Bos taurus ADRM1 – Proteasomal ubiquitin receptor ADRM1 [A1L5A6]

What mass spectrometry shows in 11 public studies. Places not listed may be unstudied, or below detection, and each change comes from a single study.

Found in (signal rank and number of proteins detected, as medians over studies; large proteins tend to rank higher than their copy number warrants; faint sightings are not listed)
  granulosa cells | rank 820 of 4100 (1 study)
  myoblasts | rank 1400 of 4800 (1 study)
  submandibular gland | rank 1400 of 3100 (1 study)
  endometrial epithelial cells | rank 1100 of 1700 (1 study)
  anterior pituitary | rank 1600 of 3800 (1 study)
  soft palate epithelial cells (Bos taurus with Foot-and-mouth disease virus) | rank 1400 of 2400 (1 study)
  kidney | rank 2100 of 5200 (1 study)
  cumulus cells | rank 1400 of 2100 (1 study)
  MDBK cells | rank 2100 of 3100 (1 study)
  rumen epithelium | rank 2100 of 3000 (1 study)
  MDBK cells (Bos taurus with Caprine alphaherpesvirus 1) | rank 2200 of 3100 (1 study)
  testis | rank 2700 of 4400 (1 study)